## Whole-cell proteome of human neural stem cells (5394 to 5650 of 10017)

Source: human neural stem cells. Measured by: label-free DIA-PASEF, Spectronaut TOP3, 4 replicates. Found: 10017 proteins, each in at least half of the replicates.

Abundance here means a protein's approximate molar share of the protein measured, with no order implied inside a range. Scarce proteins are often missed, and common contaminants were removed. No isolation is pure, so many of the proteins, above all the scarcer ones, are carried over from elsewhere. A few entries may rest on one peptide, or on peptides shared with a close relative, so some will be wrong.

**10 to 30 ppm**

| gene | accession |
| --- | --- |
| ACSF3 | Q4G176 |
| ACTR5 | Q9H9F9 |
| ACVR2B | Q13705 |
| ADGRL1 | O94910 |
| ADNP2 | Q6IQ32 |
| ANAPC10 | Q9UM13 |
| ANAPC15 | P60006 |
| ANKRD52 | Q8NB46 |
| APOOL | Q6UXV4 |
| APPBP2 | Q92624 |
| ARHGAP10 | A1A4S6 |
| ARHGAP26 | Q9UNA1 |
| ARHGEF26 | Q96DR7 |
| ARL14EP | Q8N8R7 |
| ARL4C | P56559 |
| ARNT | P27540 |
| ARSK | Q6UWY0 |
| ATF6B | Q99941 |
| ATG4C | Q96DT6 |
| ATP11C | Q8NB49 |
| ATP1A3 | P13637 |
| B3GALT6 | Q96L58 |
| B9D1 | Q9UPM9 |
| BACH1 | O14867 |
| BDH1 | Q02338 |
| BICD2 | Q8TD16 |
| BLOC1S4 | Q9NUP1 |
| BLTP1 | Q2LD37 |
| C1GALT1 | Q9NS00 |
| C1orf174 | Q8IYL3 |
| C2CD4C | Q8TF44 |
| CACTIN | Q8WUQ7 |
| CAMKMT | Q7Z624 |
| CAMSAP2 | Q08AD1 |
| CAPNS1 | P04632 |
| CCDC127 | Q96BQ5 |
| CD58 | P19256 |
| CDCA2 | Q69YH5 |
| CENPE | Q02224 |
| CERS4 | Q9HA82 |
| CHD3 | Q12873 |
| CIAO2A | Q9H5X1 |
| CKS1B | P61024 |
| COG3 | Q96JB2 |
| COQ6 | Q9Y2Z9 |
| CRADD | P78560 |
| CRELD1 | Q96HD1 |
| CRTC1 | Q6UUV9 |
| DDX31 | Q9H8H2 |
| DECR2 | Q9NUI1 |
| DENND1A | Q8TEH3 |
| DESI1 | Q6ICB0 |
| DGUOK | Q16854 |
| DHRS13 | Q6UX07 |
| DIP2C | Q9Y2E4 |
| DNAAF2 | Q9NVR5 |
| DNM1 | Q05193 |
| DOLK | Q9UPQ8 |
| DOP1A | Q5JWR5 |
| ELOVL1 | Q9BW60 |
| EMSY | Q7Z589 |
| ENTPD4 | Q9Y227 |
| EXTL3 | O43909 |
| EZH2 | Q15910 |
| FASTKD3 | Q14CZ7 |
| FAT3 | Q8TDW7 |
| FBLN7 | Q53RD9 |
| FBXO10 | Q9UK96 |
| FHIP2A | Q5W0V3 |
| FMNL2 | Q96PY5 |
| FNTB | P49356 |
| GAP43 | P17677 |
| GEMIN2 | O14893 |
| GMEB2 | Q9UKD1 |
| GNG4 | P50150 |
| GPATCH2 | Q9NW75 |
| GPR26 | Q8NDV2 |
| GRK2 | P25098 |
| HAUS7 | Q99871 |
| HOMER2 | Q9NSB8 |
| HPS6 | Q86YV9 |
| HUS1 | O60921 |
| IFT43 | Q96FT9 |
| ING3 | Q9NXR8 |
| IPO13 | O94829 |
| IRF2BP2 | Q7Z5L9 |
| ITPA | Q9BY32 |
| JARID2 | Q92833 |
| KAT2A | Q92830 |
| KATNB1 | Q9BVA0 |
| KCTD12 | Q96CX2 |
| KDM2B | Q8NHM5 |
| KDM3A | Q9Y4C1 |
| KIF13A | Q9H1H9 |
| KIF18A | Q8NI77 |
| KLHL42 | Q9P2K6 |
| KNL1 | Q8NG31 |
| LAPTM4B | Q86VI4 |
| LHFPL6 | Q9Y693 |
| LIMK2 | P53671 |
| LIPA | P38571 |
| LPCAT3 | Q6P1A2 |
| LRP8 | Q14114 |
| LYN | P07948 |
| MAML1 | Q92585 |
| MAN1B1 | Q9UKM7 |
| MAN2C1 | Q9NTJ4 |
| MAP7 | Q14244 |
| MCUB | Q9NWR8 |
| MED28 | Q9H204 |
| MED31 | Q9Y3C7 |
| MED8 | Q96G25 |
| MFSD5 | Q6N075 |
| MGAT2 | Q10469 |
| MICALL1 | Q8N3F8 |
| MINDY3 | Q9H8M7 |
| MIS12 | Q9H081 |
| MLST8 | Q9BVC4 |
| MND1 | Q9BWT6 |
| MOB3A | Q96BX8 |
| MPV17L2 | Q567V2 |
| MROH2B | Q7Z745 |
| MRPL33 | O75394 |
| MSL2 | Q9HCI7 |
| MT-ND5 | P03915 |
| MTIF3 | Q9H2K0 |
| MTO1 | Q9Y2Z2 |
| MXRA8 | Q9BRK3 |
| MYH13 | Q9UKX3 |
| MYRF | Q9Y2G1 |
| MZT1 | Q08AG7 |
| NADSYN1 | Q6IA69 |
| NAXD | Q8IW45 |
| NFKB1 | P19838 |
| NGLY1 | Q96IV0 |
| NINL | Q9Y2I6 |
| NIPA1 | Q7RTP0 |
| NOL10 | Q9BSC4 |
| NR1H2 | P55055 |
| PAK3 | O75914 |
| PAN2 | Q504Q3 |
| PARP14 | Q460N5 |
| PDE5A | O76074 |
| PDP1 | Q9P0J1 |
| PDPK1 | O15530 |
| PHLDB2 | Q86SQ0 |
| PIKFYVE | Q9Y2I7 |
| PLPP6 | Q8IY26 |
| POLG | P54098 |
| POLI | Q9UNA4 |
| POLR1D | P0DPB5 |
| PPCDC | Q96CD2 |
| PPP1R11 | O60927 |
| PPP1R13L | Q8WUF5 |
| PRKAA2 | P54646 |
| PRKRIP1 | Q9H875 |
| PRMT6 | Q96LA8 |
| PROSER1 | Q86XN7 |
| PRR11 | Q96HE9 |
| PTGES2 | Q9H7Z7 |
| PTPRK | Q15262 |
| PXN | P49023 |
| RAB22A | Q9UL26 |
| RAB33B | Q9H082 |
| RABGAP1L | Q5R372 |
| RABGEF1 | Q9UJ41 |
| RABGGTB | P53611 |
| RAD51AP1 | Q96B01 |
| RALGAPA2 | Q2PPJ7 |
| RASA3 | Q14644 |
| RAVER2 | Q9HCJ3 |
| RB1CC1 | Q8TDY2 |
| RBBP9 | O75884 |
| RBM19 | Q9Y4C8 |
| RBPMS | Q93062 |
| RBPMS2 | Q6ZRY4 |
| RBSN | Q9H1K0 |
| REEP4 | Q9H6H4 |
| REEP5 | Q00765 |
| RGS10 | O43665 |
| RICTOR | Q6R327 |
| RING1 | Q06587 |
| RIOK2 | Q9BVS4 |
| RNF181 | Q9P0P0 |
| RNPC3 | Q96LT9 |
| RPAIN | Q86UA6 |
| RPAP1 | Q9BWH6 |
| RPAP2 | Q8IXW5 |
| RPS19BP1 | Q86WX3 |
| RRN3 | Q9NYV6 |
| RRP8 | O43159 |
| RTKN | Q9BST9 |
| SALL1 | Q9NSC2 |
| SARDH | Q9UL12 |
| SASS6 | Q6UVJ0 |
| SCUBE1 | Q8IWY4 |
| SDC4 | P31431 |
| SEMA4D | Q92854 |
| SEPTIN5 | Q99719 |
| SERAC1 | Q96JX3 |
| SLC27A2 | O14975 |
| SLC44A1 | Q8WWI5 |
| SLC4A2 | P04920 |
| SLC52A2 | Q9HAB3 |
| SLC6A6 | P31641 |
| SLC9A1 | P19634 |
| SLC9A6 | Q92581 |
| SMAD1 | Q15797 |
| SNRPB | P14678 |
| SP2 | Q02086 |
| SPG7 | Q9UQ90 |
| STK38L | Q9Y2H1 |
| STX3 | Q13277 |
| SUN1 | O94901 |
| SVIP | Q8NHG7 |
| SZRD1 | Q7Z422 |
| TACC1 | O75410 |
| TAF9 | Q16594 |
| TDG | Q13569 |
| TEAD2 | Q15562 |
| TENT4B | Q8NDF8 |
| TFB2M | Q9H5Q4 |
| TGFBR1 | P36897 |
| TIMM23 | O14925 |
| TJAP1 | Q5JTD0 |
| TMEM11 | P17152 |
| TMEM208 | Q9BTX3 |
| TRDMT1 | O14717 |
| TRPM7 | Q96QT4 |
| TSEN54 | Q7Z6J9 |
| TSPAN2 | O60636 |
| TTC17 | Q96AE7 |
| TUBGCP5 | Q96RT8 |
| TUBGCP6 | Q96RT7 |
| TUSC3 | Q13454 |
| UNC50 | Q53HI1 |
| USE1 | Q9NZ43 |
| USF1 | P22415 |
| USP30 | Q70CQ3 |
| USP42 | Q9H9J4 |
| USP8 | P40818 |
| VPS35L | Q7Z3J2 |
| VPS50 | Q96JG6 |
| VRK2 | Q86Y07 |
| WDR19 | Q8NEZ3 |
| WDR75 | Q8IWA0 |
| WDR76 | Q9H967 |
| ZCCHC17 | Q9NP64 |
| ZKSCAN8 | Q15776 |
| ZNF106 | Q9H2Y7 |
| ZNF143 | P52747 |
| ZNF146 | Q15072 |
| ZNF22 | P17026 |
| ZNF511 | Q8NB15 |
| ZNF512B | Q96KM6 |
| ZNF625 | Q96I27 |
| ZNF669 | Q96BR6 |